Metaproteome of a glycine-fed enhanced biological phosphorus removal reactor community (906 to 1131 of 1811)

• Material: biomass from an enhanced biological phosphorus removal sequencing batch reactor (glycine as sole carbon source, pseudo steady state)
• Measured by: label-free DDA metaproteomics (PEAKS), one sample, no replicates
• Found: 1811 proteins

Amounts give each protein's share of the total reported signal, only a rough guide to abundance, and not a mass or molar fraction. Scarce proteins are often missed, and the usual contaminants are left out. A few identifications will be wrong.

mhap:JFY71_02065 (branched-chain amino acid transport system substrate-binding protein) [NODE_2_length_53796_cov_16.136602_40]: 120 ppm; aus:IPK37_04850 (UTP--glucose-1-phosphate uridylyltransferase) [k139_189793_16]: 120 ppm; ica:Intca_1597 (elongation factor P) [NODE_2_length_129848_cov_83.698489_49]: 120 ppm; aus:IPK37_19475 (elongation factor P) [k139_27423_14]: 120 ppm; pig:EGT29_00655 (branched-chain amino acid transport system substrate-binding protein) [NODE_15_length_71439_cov_8.201334_32]: 120 ppm; amon:H9L24_15505 (branched-chain amino acid transport system substrate-binding protein) [k139_266407_8]: 120 ppm; hhy:Halhy_1700 [NODE_34_length_35690_cov_21.769861_18]: 120 ppm; dco:SAMEA4475696_1266 [k139_292692_35]: 120 ppm; ars:ADJ73_08635 [k139_280060_6]: 120 ppm; aus:IPK37_11160 (5'-nucleotidase) [k139_157432_39]: 120 ppm; aus:IPK37_02950 (acetoin utilization protein AcuC) [NODE_17_length_49864_cov_152.579955_28]: 120 ppm; kia:G8A07_12900 (succinate dehydrogenase / fumarate reductase, flavoprotein subunit) [NODE_11_length_147795_cov_15.659699_59]: 120 ppm; phw:G7075_13240 (catechol 2,3-dioxygenase) [NODE_61_length_12394_cov_4.592998_4]: 120 ppm; ctt:CtCNB1_1432 (OmpA-OmpF porin, OOP family) [NODE_166_length_2608_cov_8.102624_2]: 120 ppm; aqd:D1816_12315 (catalase) [NODE_44_length_19134_cov_19.326170_17]: 120 ppm; ars:ADJ73_08595 (peptide/nickel transport system substrate-binding protein) [k139_1280_35]: 120 ppm; saal:L336_0398 [NODE_23_length_18066_cov_314.385431_16]: 120 ppm; aus:IPK37_13120 (malate dehydrogenase (oxaloacetate-decarboxylating)) [NODE_171_length_2560_cov_254.890619_2]: 120 ppm; hhy:Halhy_1699 [NODE_34_length_35690_cov_21.769861_19]: 120 ppm.
aus:IPK37_07060 (thioredoxin reductase (NADPH)) [NODE_61_length_12089_cov_49.001496_6]: 120 ppm; aus:IPK37_12845 [NODE_50_length_25567_cov_245.807150_10]: 120 ppm; aus:IPK37_01690 (F-type H+-transporting ATPase subunit epsilon) [NODE_15_length_22817_cov_158.543713_13]: 120 ppm; broo:brsh051_22900 (pyruvate-ferredoxin/flavodoxin oxidoreductase) [k139_128605_60]: 120 ppm; ica:Intca_2483 (glutamate dehydrogenase) [NODE_45_length_938_cov_13.084938_1]: 120 ppm; otr:OTERR_07710 (ketol-acid reductoisomerase) [NODE_10_length_110720_cov_12.439091_22]: 120 ppm; pol:Bpro_2984 (branched-chain amino acid transport system substrate-binding protein) [NODE_33_length_52468_cov_17.664034_5]: 120 ppm; mela:C6568_08790 (sulfur-oxidizing protein SoxZ) [NODE_646_length_2994_cov_4.437224_4]: 120 ppm; nso:NIASO_13940 (starch-binding outer membrane protein, SusD/RagB family) [NODE_2_length_57164_cov_4.202273_40]: 110 ppm; aus:IPK37_01490 (glycogen phosphorylase) [NODE_3_length_127776_cov_79.659038_80]: 110 ppm; vei:Veis_0150 [NODE_34_length_50370_cov_20.906211_16]: 110 ppm; oll:CW732_10175 [NODE_21_length_68093_cov_17.527044_20]: 110 ppm; pde:Pden_3816 (F-type H+/Na+-transporting ATPase subunit alpha) [NODE_22_length_50606_cov_5.641570_23]: 110 ppm; pscq:KHQ08_15350 (F-type H+/Na+-transporting ATPase subunit alpha) [NODE_105_length_2062_cov_3.175884_1]: 110 ppm; saal:L336_0896 (F-type H+/Na+-transporting ATPase subunit alpha) [NODE_2_length_80250_cov_15.878097_35]: 110 ppm; cmiu:B1H56_03820 [NODE_10_length_24944_cov_16.113504_2]: 110 ppm; azo:azo3992 (large subunit ribosomal protein L34) [NODE_14_length_82604_cov_13.346529_14]: 110 ppm; pbt:ING2E5B_1923 [k139_36315_3]: 110 ppm; ars:ADJ73_15680 (3-hydroxybutyryl-CoA dehydrogenase) [NODE_180_length_619_cov_15.609929_1]: 110 ppm.
aus:IPK37_01765 (F-type H+-transporting ATPase subunit b) [k139_51708_42]: 110 ppm; aus:IPK37_13365 (large subunit ribosomal protein L6) [NODE_14_length_25828_cov_69.808327_8]: 110 ppm; aus:IPK37_17670 (long-chain acyl-CoA synthetase) [NODE_10_length_54539_cov_336.378367_53]: 110 ppm; psac:PSM36_1673 [NODE_146_length_9214_cov_3.985588_7]: 110 ppm; aus:IPK37_14735 (methylmalonyl-CoA carboxyltransferase 12S subunit) [k139_286010_39]: 110 ppm; aav:Aave_1429 (host factor-I protein) [NODE_340_length_3641_cov_2.939766_1]: 110 ppm; aus:IPK37_14840 (polar amino acid transport system substrate-binding protein) [k139_286010_5]: 110 ppm; rsi:Runsl_2077 [NODE_1_length_240901_cov_18.246668_88]: 110 ppm; aus:IPK37_01795 (L-lactate dehydrogenase complex protein LldG) [NODE_93_length_12426_cov_269.443699_11]: 110 ppm; dco:SAMEA4475696_0120 (pyruvate, orthophosphate dikinase) [k139_246353_49]: 110 ppm; prop:QQ658_12420 (methylmalonyl-CoA carboxyltransferase 5S subunit) [NODE_90_length_5052_cov_47.785271_5]: 110 ppm; aus:IPK37_09360 (N,N'-diacetylchitobiose transport system substrate-binding protein) [NODE_22_length_45083_cov_130.454396_22]: 110 ppm; pde:Pden_0561 (malate dehydrogenase) [NODE_2_length_103636_cov_5.266272_14]: 110 ppm; vei:Veis_1715 [NODE_23_length_64116_cov_17.875841_15]: 110 ppm; dori:FH5T_01865 (OmpA-OmpF porin, OOP family) [k139_353782_8]: 110 ppm; dco:SAMEA4475696_0883 (2,3-bisphosphoglycerate-dependent phosphoglycerate mutase) [NODE_4_length_155022_cov_689.193848_115]: 110 ppm; aus:IPK37_04880 (phage shock protein C) [NODE_20_length_40537_cov_285.024381_2]: 110 ppm; aus:IPK37_08290 (nitrate reductase / nitrite oxidoreductase, alpha subunit) [NODE_45_length_18388_cov_165.168330_17]: 110 ppm; aus:IPK37_14635 (glutamate dehydrogenase) [NODE_23_length_39277_cov_333.990087_20]: 110 ppm.
sbag:UW38_C0001G0250 (phosphoglucomutase) [NODE_1_length_104075_cov_350.751190_34]: 110 ppm; vap:Vapar_4935 (branched-chain amino acid transport system substrate-binding protein) [NODE_202_length_6656_cov_4.002878_2]: 110 ppm; serw:FY030_03280 [k139_132600_56]: 110 ppm; bacc:BRDCF_p1763 (small subunit ribosomal protein S13) [NODE_58_length_6274_cov_3.315967_5]: 110 ppm; amon:H9L24_03355 (acetyl-CoA C-acetyltransferase) [k139_153802_2]: 110 ppm; dco:SAMEA4475696_2066 (large subunit ribosomal protein L3) [k139_98074_55]: 110 ppm; ald:GFH31_10545 [NODE_380_length_1806_cov_2.081668_1]: 110 ppm; aus:IPK37_18490 [NODE_3_length_63537_cov_306.990753_4]: 110 ppm; lch:Lcho_2085 (acetoacetyl-CoA reductase) [NODE_614_length_3170_cov_3.968218_2]: 110 ppm; dco:SAMEA4475696_2083 [k139_128605_93]: 110 ppm; sbag:UW38_C0001G0457 (pyruvate kinase) [NODE_12_length_54739_cov_318.050508_35]: 110 ppm; aup:AsAng_0025690 (glutamate dehydrogenase (NAD(P)+)) [NODE_22_length_66752_cov_19.236427_25]: 110 ppm; paw:PAZ_c06230 [k139_158013_2]: 100 ppm; evi:Echvi_2895 [NODE_8_length_38479_cov_4.557802_25]: 100 ppm; yim:J5M86_12795 (fructose-bisphosphate aldolase, class II) [NODE_2_length_32319_cov_4.889257_21]: 100 ppm; cth:Cthe_1308 (pyruvate, orthophosphate dikinase) [NODE_2_length_325405_cov_8.183983_100]: 100 ppm; aus:IPK37_14775 (thioredoxin 1) [NODE_11_length_81892_cov_168.635642_26]: 100 ppm; lum:CNR27_06870 (iron complex outermembrane recepter protein) [NODE_15_length_18635_cov_6.583477_5]: 100 ppm; dco:SAMEA4475696_2065 (large subunit ribosomal protein L4) [k139_98074_54]: 100 ppm.
aus:IPK37_16885 [k139_171684_3]: 100 ppm; dco:SAMEA4475696_0510 [NODE_7_length_123303_cov_694.349706_88]: 100 ppm; fuv:JR347_16040 (alpha-2-macroglobulin) [NODE_34_length_35690_cov_21.769861_14]: 100 ppm; hhy:Halhy_0192 [NODE_24_length_64087_cov_17.788434_16]: 100 ppm; dco:SAMEA4475696_1832 (leucyl aminopeptidase) [NODE_2_length_188036_cov_679.584384_139]: 100 ppm; vap:Vapar_0182 (branched-chain amino acid transport system substrate-binding protein) [NODE_1_length_218654_cov_21.464412_36]: 100 ppm; dco:SAMEA4475696_1786 (transaldolase) [NODE_13_length_69014_cov_701.918067_17]: 100 ppm; fnk:E1750_14250 [NODE_72_length_1840_cov_17.649860_2]: 100 ppm; pol:Bpro_3034 (large subunit ribosomal protein L9) [NODE_21_length_64932_cov_8.287359_22]: 100 ppm; aav:Aave_1231 (large subunit ribosomal protein L9) [k139_253631_5]: 100 ppm; adn:Alide_3121 (large subunit ribosomal protein L9) [NODE_451_length_2979_cov_3.357045_1]: 100 ppm; cbaf:JS518_00920 (large subunit ribosomal protein L2) [NODE_6_length_32973_cov_20.913543_42]: 100 ppm; hhy:Halhy_3783 [NODE_39_length_27211_cov_18.488842_6]: 100 ppm; mcos:GM418_01855 (DNA-binding protein HU-beta) [k139_203551_3]: 100 ppm; mela:C6568_08835 (sulfide dehydrogenase [flavocytochrome c] flavoprotein chain) [NODE_441_length_4187_cov_3.885286_1]: 100 ppm; ars:ADJ73_03075 (cold shock protein) [NODE_55_length_12763_cov_151.591360_10]: 100 ppm; aus:IPK37_06210 (long-chain acyl-CoA synthetase) [NODE_14_length_45390_cov_318.055829_4]: 100 ppm; miu:ABE85_22655 [NODE_1_length_589097_cov_15.658147_153]: 100 ppm; aus:IPK37_01280 (acetolactate synthase I/II/III large subunit) [NODE_7_length_114743_cov_175.680167_55]: 100 ppm.
saal:L336_0423 [NODE_4_length_68045_cov_315.842624_38]: 100 ppm; cfem:HCR03_10775 (AI-2 transport system substrate-binding protein) [NODE_46_length_9253_cov_15.486845_6]: 100 ppm; simp:C6571_01360 (branched-chain amino acid transport system substrate-binding protein) [NODE_114_length_1917_cov_4.056391_2]: 100 ppm; amon:H9L24_16210 [NODE_32_length_53497_cov_21.638618_14]: 100 ppm; aus:IPK37_02045 [NODE_4_length_60241_cov_316.249759_17]: 100 ppm; cjg:NCTC13459_01958 (fructose-bisphosphate aldolase, class II) [NODE_1_length_699848_cov_15.093751_244]: 99 ppm; aus:IPK37_18690 [NODE_2_length_199172_cov_189.196724_153]: 99 ppm; arub:J5A65_08140 [NODE_287_length_1531_cov_2.342818_1]: 99 ppm; fle:KI610_14670 [NODE_325_length_1342_cov_1.745144_3]: 99 ppm; mcos:GM418_22390 (iron complex outermembrane recepter protein) [k139_178560_1]: 99 ppm; aus:IPK37_01545 (phosphoglucomutase) [NODE_1_length_107991_cov_322.849887_6]: 99 ppm; teh:GKE56_03505 (S-adenosylmethionine synthetase) [NODE_9_length_107606_cov_692.775195_2]: 98 ppm; aus:IPK37_19405 (dihydroorotase) [NODE_87_length_13003_cov_298.851328_3]: 98 ppm; fbt:D770_25335 (starch-binding outer membrane protein, SusD/RagB family) [k139_41588_3]: 98 ppm; aus:IPK37_17390 [k139_82297_41]: 98 ppm; bvv:BHK69_04915 [NODE_2_length_66120_cov_26.230349_63]: 98 ppm; vap:Vapar_1118 (chaperonin GroEL) [k139_68526_1]: 98 ppm; sox:TM7x_00185 (chaperonin GroEL) [NODE_4_length_68045_cov_315.842624_6]: 98 ppm; bop:AXW83_09715 (isocitrate dehydrogenase) [NODE_105_length_14055_cov_26.315500_5]: 98 ppm.
cjt:EG359_06925 [NODE_2_length_460815_cov_13.926712_173]: 98 ppm; aus:IPK37_06035 (2,5-diketo-D-gluconate reductase A) [NODE_34_length_28522_cov_154.990656_22]: 97 ppm; vei:Veis_2823 (type IV pilus assembly protein PilW) [NODE_39_length_42219_cov_16.798738_8]: 97 ppm; cjg:NCTC13459_01494 (OmpA-OmpF porin, OOP family) [NODE_6_length_192098_cov_14.648256_127]: 97 ppm; ars:ADJ73_02325 (glyoxylate reductase) [NODE_66_length_11005_cov_46.718356_1]: 97 ppm; ere:EUBREC_0981 (oligopeptide transport system substrate-binding protein) [NODE_26_length_14677_cov_15.183764_1]: 96 ppm; chrw:KA713_17855 [NODE_16_length_77358_cov_19.497245_48]: 96 ppm; hhy:Halhy_2639 [NODE_16_length_77358_cov_19.497245_10]: 96 ppm; dco:SAMEA4475696_2074 (large subunit ribosomal protein L7/L12) [k139_128605_102]: 96 ppm; aus:IPK37_01745 (F-type H+/Na+-transporting ATPase subunit beta) [NODE_47_length_17752_cov_185.654744_4]: 96 ppm; cjg:NCTC13459_01796 (TonB-dependent starch-binding outer membrane protein SusC) [NODE_1_length_699848_cov_15.093751_629]: 96 ppm; aav:Aave_3094 (outer membrane protein) [NODE_11_length_118164_cov_19.123869_32]: 96 ppm; fba:FIC_00544 (starch-binding outer membrane protein SusE/F) [NODE_4_length_309927_cov_13.764116_228]: 95 ppm; ctt:CtCNB1_4774 (succinyl-CoA synthetase alpha subunit) [NODE_230_length_4440_cov_4.176055_4]: 95 ppm; scd:Spica_0313 (uncharacterized protein) [k139_202947_2]: 95 ppm; eba:ebA135 (pyruvate dehydrogenase E2 component (dihydrolipoamide acetyltransferase)) [k139_241655_1]: 94 ppm; aus:IPK37_13250 (DNA-directed RNA polymerase subunit beta') [NODE_12_length_76646_cov_145.278074_71]: 94 ppm; bop:AXW83_26085 (peptide/nickel transport system substrate-binding protein) [NODE_185_length_7746_cov_24.597582_3]: 93 ppm; pgin:FRZ67_21670 [NODE_9_length_108253_cov_17.593523_54]: 93 ppm.
nso:NIASO_00695 [NODE_1_length_556702_cov_20.957724_297]: 93 ppm; cpi:Cpin_6878 [NODE_28_length_22800_cov_3.998022_2]: 92 ppm; amon:H9L24_07715 (glutamine synthetase) [k139_105192_4]: 92 ppm; zga:ZOBELLIA_2510 (large subunit ribosomal protein L3) [NODE_5_length_5673_cov_2.339979_12]: 92 ppm; scd:Spica_0918 (basic membrane protein A and related proteins) [k139_112412_2]: 91 ppm; amon:H9L24_00315 (branched-chain amino acid transport system substrate-binding protein) [NODE_24_length_61022_cov_19.280381_19]: 91 ppm; amon:H9L24_14640 (small subunit ribosomal protein S3) [NODE_705_length_1928_cov_2.619861_4]: 90 ppm; mama:GII36_05480 [NODE_5_length_74642_cov_130.123306_45]: 90 ppm; aus:IPK37_10290 (molecular chaperone DnaK) [NODE_8_length_95683_cov_181.326484_27]: 90 ppm; azc:AZC_1917 (aldehyde dehydrogenase) [k139_229280_1]: 90 ppm; aus:IPK37_02030 [NODE_4_length_60241_cov_316.249759_20]: 90 ppm; amon:H9L24_09390 (molecular chaperone DnaK) [k139_194080_1]: 90 ppm; app:CAP2UW1_0256 (1,4-alpha-glucan branching enzyme) [k139_354216_1]: 90 ppm; mant:BHD05_07090 (large repetitive protein) [k139_79188_1]: 89 ppm; khi:EG338_04305 [NODE_1_length_699848_cov_15.093751_526]: 89 ppm; aus:IPK37_03060 (uncharacterized protein) [NODE_17_length_49864_cov_152.579955_14]: 89 ppm; hhy:Halhy_2790 [NODE_6_length_135398_cov_21.344052_17]: 89 ppm; aus:IPK37_15555 [NODE_43_length_28536_cov_314.375022_6]: 89 ppm; ksk:KSE_13590 (uncharacterized protein) [k139_74709_37]: 88 ppm.
dco:SAMEA4475696_1232 (oligopeptide transport system substrate-binding protein) [k139_238026_31]: 88 ppm; aav:Aave_0416 (protein dithiol oxidoreductase (disulfide-forming)) [NODE_22_length_66075_cov_21.105074_48]: 88 ppm; tbe:Trebr_1677 (raffinose/stachyose/melibiose transport system substrate-binding protein) [NODE_81_length_6569_cov_11.417716_2]: 88 ppm; dco:SAMEA4475696_1246 (elongation factor P) [k139_238026_42]: 88 ppm; aup:AsAng_0045760 [NODE_1_length_240901_cov_18.246668_17]: 88 ppm; dys:G7050_13700 (fructose-bisphosphate aldolase, class II) [NODE_400_length_1716_cov_3.517158_3]: 88 ppm; otr:OTERR_19300 (propionyl-CoA synthetase) [NODE_34_length_31653_cov_12.488164_5]: 88 ppm; asag:FGM00_17110 [NODE_4_length_196375_cov_19.712561_39]: 88 ppm; bsb:Bresu_1708 (outer membrane lipase/esterase) [NODE_196_length_3426_cov_2.334026_1]: 87 ppm; shg:Sph21_1095 [NODE_57_length_16752_cov_4.634845_6]: 87 ppm; cbar:PATL70BA_2974 (putative multiple sugar transport system substrate-binding protein) [NODE_9_length_25255_cov_9.776984_9]: 87 ppm; obj:EIO64_16600 (branched-chain amino acid transport system substrate-binding protein) [NODE_842_length_514_cov_2.047930_2]: 87 ppm; mama:GII36_01450 [NODE_13_length_51826_cov_319.157308_13]: 87 ppm; hhy:Halhy_2521 [NODE_6_length_135398_cov_21.344052_94]: 87 ppm; saal:L336_0257 [NODE_1_length_104075_cov_350.751190_89]: 87 ppm; eba:ebA4040 (phosphoenolpyruvate carboxykinase (GTP)) [NODE_1_length_248796_cov_12.459812_25]: 86 ppm; teh:GKE56_00040 (succinyl-CoA synthetase beta subunit) [k139_10931_2]: 86 ppm; nso:NIASO_13655 (6-phosphogluconate dehydrogenase) [NODE_228_length_6039_cov_4.069184_6]: 86 ppm; aus:IPK37_17955 (transaldolase) [NODE_81_length_14381_cov_360.157057_12]: 86 ppm.
mcos:GM418_02935 [k139_256195_1]: 86 ppm; ctt:CtCNB1_3753 (electron transfer flavoprotein alpha subunit) [NODE_41_length_21015_cov_24.824141_11]: 86 ppm; aav:Aave_2169 (electron transfer flavoprotein alpha subunit) [NODE_841_length_1526_cov_2.821210_1]: 86 ppm; hyr:BSY239_991 (electron transfer flavoprotein alpha subunit) [NODE_144_length_11624_cov_24.868739_10]: 86 ppm; bop:AXW83_01290 (chaperonin GroEL) [NODE_177_length_8334_cov_14.381326_10]: 85 ppm; amon:H9L24_07050 (ketol-acid reductoisomerase) [NODE_36_length_8357_cov_2.562997_6]: 85 ppm; mup:A0256_07575 (starch-binding outer membrane protein, SusD/RagB family) [NODE_12_length_124376_cov_23.727295_48]: 85 ppm; sli:Slin_5737 [NODE_1_length_240901_cov_18.246668_26]: 85 ppm; nso:NIASO_02960 (chaperonin GroES) [NODE_63_length_16010_cov_3.949170_4]: 85 ppm; aus:IPK37_01220 (xanthine dehydrogenase large subunit) [NODE_1_length_107991_cov_322.849887_72]: 85 ppm; aus:IPK37_13395 (adenylate kinase) [NODE_12_length_76646_cov_145.278074_43]: 85 ppm; aus:IPK37_16890 [k139_146298_24]: 85 ppm; aus:IPK37_07680 (glucose-6-phosphate 1-epimerase) [NODE_37_length_27812_cov_176.552834_20]: 85 ppm; ppn:Palpr_3014 (TonB-dependent starch-binding outer membrane protein SusC) [NODE_227_length_3498_cov_3.706070_2]: 84 ppm; app:CAP2UW1_2984 [k139_276952_1]: 84 ppm; nhu:H0264_32160 [NODE_124_length_8594_cov_3.939103_8]: 84 ppm; aai:AARI_09110 (thioredoxin-dependent peroxiredoxin) [NODE_28_length_30183_cov_13.693972_5]: 84 ppm; pdi:BDI_2309 [NODE_95_length_3217_cov_3.498419_2]: 84 ppm; amon:H9L24_03625 (dihydrolipoamide dehydrogenase) [k139_229012_2]: 84 ppm.
cnr:EB819_01005 (elongation factor Tu) [NODE_2_length_459043_cov_18.043568_352]: 84 ppm; ead:OV14_b0543 (catalase-peroxidase) [k139_222989_18]: 83 ppm; dsu:Dsui_2205 (aconitate hydratase 2 / 2-methylisocitrate dehydratase) [NODE_11_length_94642_cov_12.477861_25]: 83 ppm; dco:SAMEA4475696_2030 (trehalose/maltose transport system substrate-binding protein) [k139_22900_13]: 83 ppm; rfr:Rfer_0608 [NODE_62_length_17754_cov_297.566907_7]: 83 ppm; lmoi:VV02_11605 (large subunit ribosomal protein L28) [NODE_10_length_95650_cov_693.472096_59]: 83 ppm; dco:SAMEA4475696_2063 (large subunit ribosomal protein L2) [k139_98074_52]: 82 ppm; ica:Intca_2752 (small subunit ribosomal protein S19) [k139_209191_15]: 82 ppm; aus:IPK37_17065 (hydroxyacylglutathione hydrolase) [NODE_22_length_39823_cov_314.420354_22]: 81 ppm; ppn:Palpr_2844 [NODE_4_length_43877_cov_4.564397_30]: 81 ppm; cfae:LL667_01155 (pyruvate, orthophosphate dikinase) [NODE_2_length_460815_cov_13.926712_55]: 81 ppm; ajs:Ajs_3464 (formate dehydrogenase major subunit) [k139_167296_2]: 81 ppm; ebv:F0358_12995 [NODE_28_length_53128_cov_17.204304_29]: 81 ppm; ajs:Ajs_1684 (3-hydroxyacyl-CoA dehydrogenase) [NODE_33_length_52468_cov_17.664034_23]: 81 ppm; simp:C6571_08940 (outer membrane protein) [NODE_1_length_589097_cov_15.658147_108]: 81 ppm; pact:CA264_11600 [NODE_15_length_12566_cov_4.810487_2]: 81 ppm; aus:IPK37_00065 (N-acetyl-gamma-glutamyl-phosphate reductase) [NODE_2_length_68697_cov_358.288424_10]: 81 ppm; rdp:RD2015_4531 (glyceraldehyde 3-phosphate dehydrogenase) [NODE_1_length_589097_cov_15.658147_500]: 81 ppm; aus:IPK37_05795 (oleate hydratase) [NODE_116_length_8958_cov_305.806694_5]: 81 ppm.
aus:IPK37_18635 (acetyl-CoA acyltransferase) [NODE_6_length_58548_cov_298.084899_4]: 80 ppm; afn:Acfer_1990 [NODE_1_length_338007_cov_62.023231_114]: 80 ppm; twi:Thewi_2171 [NODE_6_length_62893_cov_318.155034_22]: 80 ppm; aus:IPK37_13505 (multiple sugar transport system ATP-binding protein) [NODE_80_length_14627_cov_347.256176_11]: 80 ppm; kfl:Kfla_1272 (succinyl-CoA synthetase beta subunit) [NODE_37_length_22944_cov_59.909913_1]: 80 ppm; nml:Namu_4108 (dihydrolipoamide dehydrogenase) [NODE_213_length_5692_cov_4.309030_4]: 80 ppm; bop:AXW83_09155 (glycine hydroxymethyltransferase) [NODE_6_length_57658_cov_27.747201_39]: 79 ppm; aus:IPK37_14305 (multiphosphoryl transfer protein) [NODE_32_length_33638_cov_290.993661_30]: 79 ppm; aus:IPK37_14815 [NODE_29_length_35562_cov_361.847185_8]: 79 ppm; amon:H9L24_11750 (enoyl-CoA hydratase) [k139_236684_3]: 79 ppm; teh:GKE56_16175 (acetyl-CoA C-acetyltransferase) [NODE_21_length_35328_cov_56.603833_6]: 79 ppm; aus:IPK37_00505 (periplasmic copper chaperone A) [NODE_14_length_70240_cov_173.404155_35]: 79 ppm; dco:SAMEA4475696_1995 (NADH-dependent peroxiredoxin subunit C) [k139_238324_33]: 78 ppm; aus:IPK37_15620 (dihydroorotate dehydrogenase (fumarate)) [NODE_5_length_124208_cov_182.028602_62]: 78 ppm; parh:I5S86_07280 (long-chain fatty acid transport protein) [NODE_37_length_43216_cov_20.681723_32]: 78 ppm; aus:IPK37_01840 (large subunit ribosomal protein L31) [NODE_173_length_2434_cov_218.944935_2]: 78 ppm; bop:AXW83_13885 (glyceraldehyde 3-phosphate dehydrogenase) [NODE_62_length_19486_cov_25.445319_18]: 78 ppm.